Glycine max LOC100789856 (TOG domain-containing protein)

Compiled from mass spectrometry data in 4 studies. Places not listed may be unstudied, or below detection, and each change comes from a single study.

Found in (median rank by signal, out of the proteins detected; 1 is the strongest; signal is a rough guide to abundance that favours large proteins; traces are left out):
root: #490 of 5500 (1 study)
miso (microbial community with Glycine max): #730 of 1200 (1 study)
tofu: #880 of 1300 (1 study)
radicle: #1500 of 3100 (1 study)
leaf: #2700 of 7200 (1 study)